## Arabidopsis thaliana At1g32810 (RING/FYVE/PHD zinc finger superfamily protein)

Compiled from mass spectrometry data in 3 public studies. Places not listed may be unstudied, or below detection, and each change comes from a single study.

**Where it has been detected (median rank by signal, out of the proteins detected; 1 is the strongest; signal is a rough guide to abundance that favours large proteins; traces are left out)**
seedling | rank 3400 of 5800 (1 study)

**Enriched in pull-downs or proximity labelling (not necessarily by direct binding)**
biotin-labelled streptavidin pull-downs from transgenic Arabidopsis thaliana seedlings expressing nuclear TurboID-YFP | histone H2B-TurboID pull-down vs nuclear TurboID-YFP control | 2.7× (n=3)
streptavidin pull-downs from biotin-treated Arabidopsis thaliana seedlings expressing TurboID fusions | RSB-TurboID pull-down vs YFP-TurboID control | 2.2× (n=3)